Mus musculus Mios – GATOR2 complex protein MIOS [Q8VE19]

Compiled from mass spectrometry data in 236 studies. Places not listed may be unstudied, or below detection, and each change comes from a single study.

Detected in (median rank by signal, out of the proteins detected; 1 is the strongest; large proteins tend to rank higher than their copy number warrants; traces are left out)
blood myeloid cells: no. 940 of 6000 (1 study)
midbrain: no. 920 of 5100 (1 study)
fetal liver HSPCs: no. 990 of 3300 (1 study)
naive CD4+ T cells: no. 1500 of 4200 (2 studies, 1300 to 1600)
activated CD4+ T cells: no. 1700 of 4600 (2 studies, 1500 to 2000)
B cells: no. 2100 of 6800 (2 studies, 1700 to 2600)
dentate gyrus: no. 1600 of 3800 (2 studies, 340 to 2900)
Th17 cells: no. 2000 of 6000 (1 study)
pancreatic cancer cells: no. 2200 of 7100 (1 study)
embryo: no. 2000 of 5400 (2 studies, 780 to 3300)
nucleus accumbens: no. 2100 of 5400 (1 study)
B16-F10 cells: no. 2400 of 7400 (1 study)
spermatogonia: no. 2400 of 7300 (1 study)
podocytes: no. 2500 of 7400 (1 study)
activated B cells: no. 2600 of 7800 (2 studies, 2500 to 2800)
cortical neurons (Mus musculus with West Nile virus): no. 2100 of 4800 (1 study)
spermatocytes: no. 2500 of 7000 (1 study)
spleen B cells: no. 2400 of 5900 (2 studies, 2200 to 2500)
forebrain excitatory neurons: no. 2100 of 4700 (1 study)
hippocampal neurons: no. 2700 of 7300 (2 studies, 2300 to 3200)
embryo head: no. 2800 of 7400 (1 study)
muscle stem cells: no. 2700 of 6900 (1 study)
glomeruli: no. 3300 of 9700 (1 study)
pancreatic islets: no. 3100 of 8400 (3 studies, 3000 to 3400)
N9 microglia: no. 2700 of 6300 (1 study)
Th2 cells: no. 3000 of 7200 (2 studies, 2900 to 3000)
fibroblasts: no. 3100 of 7900 (1 study)
activated splenocytes: no. 2500 of 5000 (1 study)
blood progenitor cells: no. 3300 of 8300 (1 study)
heart left ventricle: no. 2600 of 5000 (1 study)
cortical astrocytes: no. 2900 of 6500 (1 study)
B16 cells: no. 2700 of 5600 (1 study)
round spermatids: no. 3000 of 7000 (1 study)
cortical neurons: no. 2800 of 6000 (5 studies, 2200 to 4200)
cancer-associated fibroblasts: no. 2700 of 5500 (1 study)
NIH-3T3 cells: no. 2800 of 5700 (3 studies, 1800 to 4300)
hepatocytes: no. 3200 of 7100 (2 studies, 2800 to 3500)
ML-1 cells: no. 3100 of 7000 (1 study)
Ba/F3 cells: no. 2600 of 4900 (1 study)
primary neurons: no. 3600 of 9200 (1 study)
lung fibroblasts: no. 3200 of 7100 (1 study)
lymph node T cells: no. 3200 of 7000 (1 study)
hippocampus: no. 2900 of 5800 (13 studies, middle half 2700 to 4000)
thalamus: no. 3600 of 8800 (1 study)
embryonic stem cells: no. 3200 of 6800 (9 studies, middle half 3100 to 4200)
somites: no. 3400 of 7500 (1 study)
mini-oocytes: no. 3100 of 6000 (1 study)
CD4+ T cells: no. 3300 of 7100 (5 studies, 2600 to 4200)
striatum: no. 3400 of 7200 (4 studies, 640 to 4600)
colon epithelial cells: no. 3400 of 7300 (2 studies, 2400 to 4400)
prefrontal cortex: no. 3100 of 6200 (3 studies, 3100 to 3300)
astrocytes: no. 3200 of 6200 (1 study)
pericytes: no. 2800 of 5000 (1 study)
kidney glomerulus: no. 3800 of 8800 (1 study)
kidney tubules: no. 3300 of 6600 (1 study)
neocortex: no. 2900 of 5100 (1 study)
preMegE bone marrow progenitors: no. 2700 of 4200 (1 study)
sperm: no. 2700 of 4200 (1 study)
spinal cord macrophages: no. 3800 of 8400 (1 study)
CD8+ T cells: no. 3400 of 6800 (9 studies, middle half 2900 to 4200)
NSC-34 cells: no. 3300 of 6300 (1 study)
cerebral cortex: no. 3400 of 6800 (5 studies, 3100 to 4400)
posterior presomitic mesoderm: no. 3600 of 7400 (1 study)
bone marrow-derived macrophages: no. 3400 of 6500 (3 studies, 2700 to 4500)
brain: no. 3400 of 6600 (19 studies, middle half 2900 to 4000)
T-cell blasts: no. 2700 of 4100 (1 study)
Paneth cells (Mus musculus with Salmonella enterica): no. 2900 of 4600 (1 study)
peritoneal mast cells: no. 2900 of 4700 (1 study)
cardiomyocytes: no. 3200 of 5800 (2 studies, 3100 to 3300)
liver: no. 3400 of 6400 (22 studies, middle half 3200 to 4000)
anterior presomitic mesoderm: no. 3800 of 7500 (1 study)
heart: no. 3300 of 5900 (3 studies, 3300 to 3900)
preCFU-E bone marrow progenitors: no. 2900 of 4400 (1 study)
microglia: no. 3500 of 6300 (5 studies, 3200 to 5300)
nucleus pulposus: no. 2800 of 4300 (1 study)
thoracic aorta: no. 3900 of 7900 (1 study)
pancreas: no. 3800 of 7400 (2 studies, 3500 to 4000)
retina: no. 3500 of 6500 (2 studies, 3400 to 3700)
Paneth cells: no. 3000 of 4600 (1 study)
retinal progenitor cells: no. 3100 of 4700 (1 study)
head: no. 3400 of 5800 (1 study)
T cells: no. 3700 of 6800 (2 studies, 3100 to 4300)
forebrain: no. 3900 of 7600 (1 study)
naive CD8+ T cells: no. 3000 of 4300 (1 study)
marginal zone B cells: no. 3200 of 4900 (1 study)
splenic marginal zone B cells: no. 3200 of 4900 (1 study)
embryonic fibroblasts: no. 4100 of 8000 (6 studies, 1200 to 5200)
frontal cortex: no. 3400 of 5400 (2 studies, 2500 to 4300)
hepatoma cells: no. 4300 of 8600 (1 study)
peritoneal exudate cells: no. 3200 of 4700 (1 study)
subcutaneous adipose tissue: no. 4300 of 8700 (1 study)
hypothalamus: no. 3800 of 6700 (4 studies, 3300 to 4900)
brain endothelial cells: no. 3800 of 6400 (2 studies, 3600 to 3900)
IMG microglial cells: no. 4200 of 7700 (2 studies, 4000 to 4300)
Hepa 1-6 cells: no. 4200 of 7800 (1 study)
natural killer cells: no. 3200 of 4600 (1 study)
AML cells: no. 3600 of 5600 (1 study)
colon epithelium (Mus musculus with Citrobacter rodentium): no. 3800 of 6300 (1 study)
spleen: no. 4400 of 8300 (5 studies, 3800 to 5000)
bone marrow inflammatory monocytes: no. 3900 of 6700 (1 study)
visceral adipose tissue: no. 4500 of 8700 (1 study)
ovary: no. 4300 of 7900 (1 study)
lung: no. 4200 of 7400 (6 studies, 3900 to 4600)
kidney: no. 4000 of 6800 (9 studies, middle half 3700 to 4800)
dorsal root ganglion: no. 4600 of 8800 (2 studies)
splenic red pulp macrophages: no. 4000 of 6400 (1 study)
adipose tissue: no. 4000 of 6500 (1 study)
cerebellum: no. 4100 of 6900 (3 studies, 1900 to 4600)
testis: no. 4500 of 7800 (4 studies, 3400 to 5700)
glomerulus: no. 4400 of 7400 (2 studies, 4300 to 4400)
gonadal adipose tissue: no. 4100 of 6400 (1 study)
peritoneal macrophages: no. 4200 of 6800 (1 study)
γδT17 cells: no. 4000 of 6100 (1 study)
hematopoietic progenitor cells: no. 4200 of 6600 (1 study)
stomach: no. 4500 of 7700 (3 studies, 4400 to 5400)
brown adipose tissue: no. 4000 of 6000 (5 studies, 1100 to 4400)
cytotoxic T cells: no. 4300 of 6800 (3 studies, 4200 to 4300)
thymus: no. 4700 of 7900 (2 studies, 4200 to 5200)
sciatic nerve: no. 4500 of 7200 (2 studies, 4100 to 4900)
subcutaneous white adipose tissue: no. 4600 of 7100 (2 studies, 4300 to 5000)
colon: no. 5200 of 8800 (3 studies, 3300 to 6600)
large intestine: no. 5000 of 7300 (1 study)
intestinal epithelial cells: no. 5100 of 7300 (1 study)
MIN6 cells: no. 5400 of 8300 (1 study)

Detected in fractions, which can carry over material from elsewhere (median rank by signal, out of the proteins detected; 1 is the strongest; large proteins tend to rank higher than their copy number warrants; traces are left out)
neocortex, polysomes: no. 560 of 2000 (1 study)

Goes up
epiblast-like stem cells (72 h) vs 2iL ground state, in mouse E14Tg2a embryonic stem cells: quantified only in EpiLSC (n=3)
epiblast-like cells (48 h differentiation) vs naive embryonic stem cells, both wild type, in epiblast-like cells differentiated for 48 h from mouse J1 embryonic stem cells vs naive mouse J1 embryonic stem cells cultured in 2i/LIF: 1.7-fold (n=3)
DEN-induced tumor vs nontumor tissue of DEN-treated mice, in mitochondria isolated from liver of adult C3H/HeJ mice: 2.4-fold (n=9)
C26 tumour-bearing cachexia vs PBS control, both vehicle-treated, in liver of adult male CD2F1 mice: 1.7-fold (n=4)
Cln3Δex7/8 homozygous vs control, at 3 months of age, in acutely isolated (CD11b MACS) microglia from mice: 1.5-fold (n=5)
4F mini-oocytes (day 21) vs in vivo fully grown oocytes, in oocyte-like cells (mini-oocytes) induced in culture from mouse embryonic stem cells vs fully grown oocytes collected from ovaries of mice: 4.1-fold (n=3)
8F mini-oocytes (day 21) vs in vivo fully grown oocytes, in oocyte-like cells (mini-oocytes) induced in culture from mouse embryonic stem cells vs fully grown oocytes collected from ovaries of mice: 3-fold (n=3)
retinoic acid (36 h) vs untreated, in in vitro cultured undifferentiated spermatogonia from mouse testis: 1.3-fold (n=3)

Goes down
anti-IgM + anti-CD40 (40 h) vs naive, in B cells purified from lymph nodes of adult C57BL/6 mice: 1.5-fold (n=3)
wild-type C. rodentium-attached cells (6 dpi) vs uninfected, in EpCAM+ colonic epithelial cells sorted from distal colon of C57BL/6 mice: 1.6-fold (n=3)
CRM12 C. rodentium-attached cells (6 dpi) vs uninfected, in EpCAM+ colonic epithelial cells sorted from distal colon of C57BL/6 mice: 1.5-fold (n=3)
cycloheximide (12 h) vs untreated (12 h), in cultured early preimplantation embryos of mice: quantified only in Control 12 h (n=2)
postnatal day 5 vs day 2, in oocytes isolated from mouse ovaries: 1.7-fold (n=6)

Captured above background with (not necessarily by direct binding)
astrocyte TurboID pull-down vs tdTomato control pull-down, both PBS-injected, in streptavidin pull-downs of biotinylated proteins from cortex of adult mice with astrocyte-specific AAV expression: 3.1-fold (n=3)
astrocyte TurboID pull-down vs tdTomato control pull-down, both LPS-injected, in streptavidin pull-downs of biotinylated proteins from cortex of adult mice with astrocyte-specific AAV expression: 3.8-fold (n=3)
LysoTag lysosome IP vs mock IP, wild-type VPS35, in anti-HA pull-downs from immortalized mouse embryonic fibroblasts: 8.1-fold (n=6)
LysoTag lysosome IP vs mock IP, in anti-HA pull-downs from homozygous VPS35 D620N knock-in mouse embryonic fibroblasts: 5.4-fold (n=6)
HA ribosome pull-down vs control without HA, after transverse aortic constriction, in TRAP eluates from hearts of RiboTag mice: quantified only in TAC HA (n=4)
TMEM192-3xHA anti-HA LysoIP vs untagged background, cells expressing human APOE3, in anti-HA lysosome immunoprecipitates from mouse Neuro-2a neuroblastoma cells: 18-fold (n=3)
TMEM192-3xHA anti-HA LysoIP vs untagged background, cells expressing human APOE4, in anti-HA lysosome immunoprecipitates from mouse Neuro-2a neuroblastoma cells: 9.9-fold (n=3)
Anxa1-Cre APEX2 pull-down vs Cre-negative control, Lrrk2 G2019S vehicle, in streptavidin pull-downs of APEX2-biotinylated proteins from the substantia nigra pars compacta of adult mice with Anxa1-Cre-targeted dopamine neurons: 360-fold (n=3)

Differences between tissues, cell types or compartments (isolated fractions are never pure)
exosomes vs parental cell lysate, in Mus musculus T-cell blasts: 3.9-fold higher (n=3)
TIS vs parental cell lysate, in Mus musculus T-cell blasts: 2-fold higher (n=3)
exosomes vs parental cell lysate, in Mus musculus T-cell blasts: 1.8-fold higher (n=3)

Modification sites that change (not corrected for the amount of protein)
T768 phosphorylation (Q8VE19): antimycin A vs untreated, both insulin-stimulated, in mouse 3T3-L1 adipocytes differentiated in culture: 3.4-fold higher (n=4)